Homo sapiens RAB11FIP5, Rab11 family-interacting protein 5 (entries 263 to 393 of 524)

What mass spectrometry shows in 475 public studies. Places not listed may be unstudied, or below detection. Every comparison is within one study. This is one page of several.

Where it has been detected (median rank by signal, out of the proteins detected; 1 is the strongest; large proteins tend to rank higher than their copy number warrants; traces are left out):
- embryonic stem cells  no. 4800 of 9000 (1 study)
- U1 cells (Homo sapiens with Human immunodeficiency virus 1)  no. 4100 of 6400 (1 study)
- MM.1S cells  no. 4600 of 8300 (1 study)
- low-grade serous ovarian carcinoma cell lines  no. 3800 of 5500 (1 study)
- A375 cells  no. 4600 of 8000 (4 studies, 3500 to 5900)
- 293T cells  no. 4400 of 7600 (1 study)
- HCT116 cells  no. 4500 of 7600 (10 studies, middle half 4300 to 5200)
- TT cells  no. 4700 of 8100 (1 study)
- GP2d cells  no. 4200 of 6700 (1 study)
- DKFZ-BT66 cells  no. 3900 of 5700 (1 study)
- cholangiocytes  no. 4500 of 7500 (1 study)
- BT-549 cells  no. 4500 of 7500 (1 study)
- MEL202 R625G-DEG cells  no. 4600 of 7900 (1 study)
- Calu-3 cells (Homo sapiens with Severe acute respiratory syndrome coronavirus 2)  no. 4500 of 7400 (2 studies, 3900 to 5200)
- COR-L24 cells  no. 4900 of 8500 (1 study)
- breast  no. 4300 of 6600 (2 studies, 3900 to 4700)
- lentoid bodies  no. 5000 of 8700 (1 study)
- induced pluripotent stem cells  no. 4500 of 7300 (4 studies, 1400 to 5100)
- HEK293T cells  no. 4700 of 7600 (11 studies, middle half 3800 to 5200)
- MCF7 cells  no. 4900 of 8200 (4 studies, 3500 to 6100)
- HAP1 cells  no. 4700 of 7600 (3 studies, 4600 to 4900)
- HepG2 cells  no. 4700 of 7600 (6 studies, 2200 to 5400)
- K562 cells  no. 4800 of 7700 (1 study)
- colon organoids  no. 4600 of 6800 (1 study)
- hESC-derived organoids  no. 4700 of 7200 (1 study)
- Flp-In T-REx 293 cells  no. 5100 of 8300 (1 study)
- QBI-293 cells  no. 4800 of 7000 (1 study)
- LS1034 cells  no. 5100 of 7900 (1 study)
- embryoid bodies  no. 5900 of 9500 (1 study)
- HT-29 cells  no. 5500 of 8300 (2 studies, 4400 to 6600)
- JJN-3 cells  no. 5600 of 8400 (1 study)
- prostate cancer cells  no. 5600 of 8400 (2 studies, 4900 to 6400)
- T-REx-293 cells  no. 5900 of 8900 (1 study)
- SH-SY5Y cells  no. 5800 of 8400 (1 study)
- MDA-MB-468 cells  no. 6600 of 11000 (1 study)
- iPSC-derived macrophages  no. 6100 of 9100 (1 study)
- colorectal tumor  no. 6700 of 10000 (1 study)

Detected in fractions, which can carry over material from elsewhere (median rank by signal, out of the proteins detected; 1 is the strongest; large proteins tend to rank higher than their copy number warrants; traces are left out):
- cerebral cortex, insoluble fraction  no. 330 of 1200 (1 study)
- fibroblasts, organelles  no. 900 of 6700 (1 study)
- fibroblasts, organelles (Homo sapiens with Murine respirovirus)  no. 900 of 6700 (1 study)
- A549 cells, early endosomes (Homo sapiens with Influenza A virus)  no. 970 of 7400 (1 study)
- PC-3 cells, membranes  no. 820 of 4600 (1 study)
- angular gyrus, sarkosyl-insoluble fraction  no. 1200 of 7500 (1 study)
- HEK293F cells, cytoplasm  no. 1000 of 5700 (1 study)
- ARPE-19 cells, early endosomes  no. 730 of 2600 (1 study)
- MDA-MB-231 cells, membranes  no. 1100 of 4300 (1 study)
- fibroblasts, nucleus (Homo sapiens with Murine respirovirus)  no. 1700 of 6600 (1 study)
- fibroblasts, nucleus  no. 1700 of 6600 (1 study)
- cerebral cortex, microvessels  no. 1600 of 6100 (1 study)
- fibroblasts, cytosol  no. 1800 of 6100 (1 study)

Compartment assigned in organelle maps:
- high-density nucleosol, including ribosome  HCC827 cells, U251 cells

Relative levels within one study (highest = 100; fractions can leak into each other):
- pleura cancer cell lines 100, kidney cancer cell lines 59, ovary cancer cell lines 57, central nervous system cancer cell lines 55, down to haematopoietic and lymphoid cancer cell lines 14
- HCC70 cells 100, HCC1954 cells 91, HCC1937 cells 90, HCC1569 cells 84, down to MCF7 cells 38
- MDA-MB-157 cells 100, BT-20 cells 94, SUM149PT cells 82, HCC38 cells 66, down to MCF7 cells 35
- MDA-MB-231 cells 100, HCC2157 cells 60, SUM185PE cells 49, MDA-MB-468 cells 49, down to BT-549 cells 38
- hepatic stellate cells 100, liver sinusoidal endothelial cells 40, Kupffer cells 4
- foreskin fibroblasts 100, induced pluripotent stem cells 23, embryoid bodies 18
- foreskin fibroblasts 100, embryoid bodies 34, embryonic stem cells 33
- foreskin fibroblasts 100, embryoid bodies 47, embryonic stem cells 33
- HAL-01 cells 100, NALM-16 cells 90, NALL-1 cells 81, REH cells 76, down to 380 cells 15
- SU.86.86 cells 100, KYSE-270 cells 51, TT cells 24, COR-L24 cells 23
- HUVEC 100, iPSC-derived endothelial cells 51, induced pluripotent stem cells 8
- RPE1 cells 100, U2OS cells 56, HCT116 cells 26, HEK293T cells 21
- SNU-387 cells 100, SNU-182 cells 70, HLF cells 32, HLE cells 32, down to Hep3B cells 4
- SK-MEL-147 cells 100, A431 cells 95, NCI-H2030 cells 82, NCI-H1975 cells 79, down to MCF7 cells 10
- SW1990 cells 100, AsPC-1 cells 38, PANC-1 cells 24, Panc 10.05 cells 23, down to HPAC cells 19
- SNU-387 cells 100, SNU-182 cells 71, HLE cells 32, HLF cells 32, down to Hep3B cells 4
- fractions of HEK293T cells: microsomes 100, SEC61b-positive ER membrane vesicles 77, whole 31

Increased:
- 6 Gy irradiation (48 h) vs untreated, in PBRM1 knockout cells [human 1BR3-hTERT immortalized fibroblasts]: 1.3× (n=2)
- PeS-9 (4 µM, 48 h) vs DMSO vehicle [human 22Rv1 prostate cancer cells]: 1.9× (n=3)
- embryoid body differentiation vs undifferentiated stem cells [embryoid bodies differentiated from human HS980 embryonic stem cells vs human HS980 embryonic stem cells]: 1.4× (n=3)
- neoplastic parenchyma vs histologically healthy acinar parenchyma [microdissected parenchymal regions of pancreas from pancreatic ductal adenocarcinoma patients]: 2.7× (n=9)
- TM9SF2 knockdown vs non-targeting shRNA control [human H460 lung cancer cells]: 1.9× (n=3)
- gefitinib-resistant HCC827/GR vs parental HCC827 [human HCC827 lung adenocarcinoma cells]: 2.9× (n=3)
- AAV5 triple transfection (72 h) vs mock transfection [human FreeStyle 293-F (HEK293) suspension cells]: 4.8× (n=3)
- hypoxia (1% O2, 1 week) vs normoxia (21% O2) [human HEK293 wild-type cells]: 1.6× (n=3)
- HCMV infection (48 h) vs mock, in wild-type cells [human HFF-1 foreskin fibroblasts]: 1.5× (n=4)
- ionizing radiation-induced senescence vs proliferating cells [human hTERT RPE-1 retinal pigment epithelial cells]: 2.2× (n=4)
- Inflachromene (5 days) vs untreated [proliferative early-passage human IMR90 lung fibroblasts]: 1.5× (n=3)
- induced hepatocytes vs iPSCs, both control [induced hepatocytes differentiated from human iPSCs in culture vs human induced pluripotent stem cells]: 2.6× (n=5)
- iPSC-derived endothelial cells (day 21) vs undifferentiated iPSCs [human iPSC-derived endothelial cells vs human induced pluripotent stem cells]: 5.7× (n=3)
- passage 0 vs day 17 of differentiation [human induced pluripotent stem cells differentiated into keratinocytes in culture]: 2.1× (n=5)
- day 14 of neuronal differentiation vs undifferentiated iPSCs [human KOLF2.1J iPSCs differentiated into neurons in culture]: 2.5× (n=5)
- day 21 of neuronal differentiation vs undifferentiated iPSCs [human KOLF2.1J iPSCs differentiated into neurons in culture]: 2.8× (n=5)
- day 28 of neuronal differentiation vs undifferentiated iPSCs [human KOLF2.1J iPSCs differentiated into neurons in culture]: 2.5× (n=5)
- day 7 of differentiation vs day 0 iPSCs [human Ff-I01 iPSCs differentiated into hepatocyte-like cells in 2D culture]: 1.4× (n=3)
- day 9 of differentiation vs day 0 iPSCs [human Ff-I01 iPSCs differentiated into hepatocyte-like cells in 2D culture]: 1.7× (n=3)
- day 11 of differentiation vs day 0 iPSCs [human Ff-I01 iPSCs differentiated into hepatocyte-like cells in 2D culture]: 1.9× (n=3)
- day 13 of differentiation vs day 0 iPSCs [human Ff-I01 iPSCs differentiated into hepatocyte-like cells in 2D culture]: 3.3× (n=3); this study has 2 more such comparisons
- differentiation day 3 (72 h) vs proliferating myoblasts (day -1) [immortalized human KM155C25 skeletal muscle satellite cells]: 1.4× (n=3)
- differentiation day 4 (96 h) vs proliferating myoblasts (day -1) [immortalized human KM155C25 skeletal muscle satellite cells]: 1.5× (n=3)
- TGF-β1 (10 days) vs untreated [human MCF10A cells]: 1.7× (n=2)
- STARD7 shRNA knockdown vs control shRNA [human MCF7 breast cancer cells]: 1.6× (n=3)
- palbociclib (7 days) vs DMSO, in serum-containing medium [human MDA-MB-231 breast cancer cells]: 2.9× (n=2)
- palbociclib (7 days) vs DMSO, serum-free medium for the last 24 h [human MDA-MB-231 breast cancer cells]: 2.9× (n=3)
- MDA-MB-231 triple-negative breast cancer cells vs non-tumorigenic MCF-10A cells [human MDA-MB-231 breast cancer cells vs human MCF-10A breast epithelial cells]: 9.2× (n=9)
- radioresistant vs parental (radiosensitive) [human MDA-MB-231 triple-negative breast cancer cells]: 2.2× (n=3)
- EZH2 inhibitor vs DMSO [human OCI-Ly18 diffuse large B cell lymphoma cells]: 1.8× (n=4)
- DOT1L inhibitor plus EZH2 inhibitor vs DMSO [human OCI-Ly18 diffuse large B cell lymphoma cells]: 1.6× (n=4)
- 500 nM brequinar (7 days) vs DMSO [human PaTu-8902 pancreatic cancer cells]: 1.3× (n=3)
- PC3 prostate cancer cells vs benign RWPE-1 cells, both in MEM [human PC3 prostate cancer cells vs human RWPE-1 benign prostate epithelial cells]: 2.2× (n=3)
- doxycycline-induced EWSR1-FLI1 knockdown vs untreated [human RD-ES Ewing sarcoma cells with doxycycline-inducible EWSR1-FLI1 shRNA]: 3× (n=3)
- day 8 vs day 0 of neuronal induction, 2D culture [human ReNcell neural stem cells differentiated into neurons]: 1.7× (n=2)
- day 18 vs day 0 of neuronal induction, 2D culture [human ReNcell neural stem cells differentiated into neurons]: 2.7× (n=2)
- day 3 vs day 0 of neuronal induction, 3D culture [human ReNcell neural stem cells differentiated into neurons]: 1.4× (n=2)
- day 8 vs day 0 of neuronal induction, 3D culture [human ReNcell neural stem cells differentiated into neurons]: 2× (n=2)
- day 18 vs day 0 of neuronal induction, 3D culture [human ReNcell neural stem cells differentiated into neurons]: 2.4× (n=2)
- 48 h after enzymatic dissociation vs undissociated monolayer [human induced pluripotent stem cell-derived retinal pigment epithelium monolayers]: 1.4× (n=3)
- palbociclib 6 days vs 2 days [human RPE1 cells arrested in G1 with palbociclib]: 1.4× (n=3)
- palbociclib alone (enlarged) vs palbociclib plus Torin1 for 6 days [human RPE1 cells arrested in G1 with palbociclib]: 1.6× (n=3)
- enlarged cells vs contact-inhibited cells, both in palbociclib for 6 days [human RPE1 cells arrested in G1 with palbociclib]: 1.5× (n=3)
- FT671 vs DMSO, undifferentiated [human SH-SY5Y neuroblastoma cells]: quantified only in Undiff FT671 (n=3)
- MZ1-resistant vs parental [human SUM159 breast cancer cells]: 2.1× (n=4)
- acidic pH 6.4 vs pH 7.4, both in hypoxia [human SW1222 colorectal cancer cells]: 1.5× (n=3)
- aging vs control [human WI-38 fibroblast cells]: 2.1×

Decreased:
- adrenocortical tumour vs normal adrenal tissue [adrenal gland tissue from children]: 1.6× (n=32)
- SARS-CoV-2 infection vs mock [primary human brain astrocytes cultured from healthy cortical tissue]: 1.4× (n=3)
- HIV-1 and SARS-CoV-2 co-infection vs mock [primary human brain astrocytes cultured from healthy cortical tissue]: 1.4× (n=3)
- c9+FTLD-TDP vs healthy control [brain tissue from human donors]: 1.9× (n=10)
- BT-549 triple-negative breast cancer cells vs non-tumorigenic MCF-10A cells [human BT-549 breast cancer cells vs human MCF-10A breast epithelial cells]: 1.9× (n=9)
- conversion into adipocyte-like cells vs non-converted fibroblasts [normal human dermal fibroblasts cultured in vitro]: 1.6× (n=6)
- rosiglitazone vs solvent control [adipocytes differentiated in culture from stromal vascular fraction cells of human subcutaneous adipose tissue]: 1.6× (n=7)
- MARCHF6 knockout vs non-targeting control [human HEK293T cells]: 1.5× (n=3)
- day 6 vs day 0 of neuronal differentiation [H9 human embryonic stem cells differentiating into induced neurons by NGN2 induction]: 1.8× (n=2)
- day 8 vs day 0 of neuronal differentiation [H9 human embryonic stem cells differentiating into induced neurons by NGN2 induction]: 1.7× (n=2)
- day 10 vs day 0 of neuronal differentiation [H9 human embryonic stem cells differentiating into induced neurons by NGN2 induction]: 1.7× (n=2)
- day 12 vs day 0 of neuronal differentiation [H9 human embryonic stem cells differentiating into induced neurons by NGN2 induction]: 1.6× (n=2)
- iPSC 201B7 vs parental dermal fibroblasts [human induced pluripotent stem cells 201B7 vs human dermal fibroblasts HDF1388 in culture]: 24× (n=3)
- aneurysm tissue without thrombus vs control aorta [infrarenal abdominal aorta tissue from human adults]: 2.5× (n=5)
- large cell neuroendocrine carcinoma vs adenocarcinoma [early-stage non-small cell lung cancer tumours]: 1.4× (n=10)
- ALKAL2 with lorlatinib vs ALKAL2 alone, 24 h [human NB1 neuroblastoma cells]: 1.4× (n=2)